Parvin, gamma (Parvg), Rattus norvegicus

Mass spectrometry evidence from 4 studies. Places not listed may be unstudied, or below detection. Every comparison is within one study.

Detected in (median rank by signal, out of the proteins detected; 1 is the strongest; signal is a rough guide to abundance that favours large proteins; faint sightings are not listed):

thymus — no. 800 of 3800 (1 study)
NR8383 cells — no. 1600 of 6000 (1 study)

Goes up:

hippocampus of 8.5-month-old male rats; NHE6 knockout vs wild type: 1.7x (n=7)
lung tissue of rats; 3 h after oleic acid vs before treatment: 1.7x (n=3)